**Zinc finger (C3HC4-type RING finger) family protein (ZEAMMB73_Zm00001d024886), Zea mays**

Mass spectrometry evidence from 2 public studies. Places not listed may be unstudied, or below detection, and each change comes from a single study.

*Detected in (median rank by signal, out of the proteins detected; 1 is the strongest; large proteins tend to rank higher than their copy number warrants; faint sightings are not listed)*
  callus [rank 560 of 1400 (1 study)]

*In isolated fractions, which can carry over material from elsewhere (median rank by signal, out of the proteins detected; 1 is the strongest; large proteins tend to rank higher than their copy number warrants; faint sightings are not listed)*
  leaf, depleted of abundant proteins [rank 550 of 2100 (1 study)]

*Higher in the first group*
  callus induced from immature embryo (one month) vs immature embryo [callus induced in culture from immature zygotic embryos of maize Tuxpeño VS-535 vs immature zygotic embryos of maize Tuxpeño VS-535]: quantified only in Callus from immature (n=3)
  drought (10 days) vs well-watered, in inbred B73 [RuBisCO-depleted leaf extracts of maize inbred B73]: 2.6x (n=3)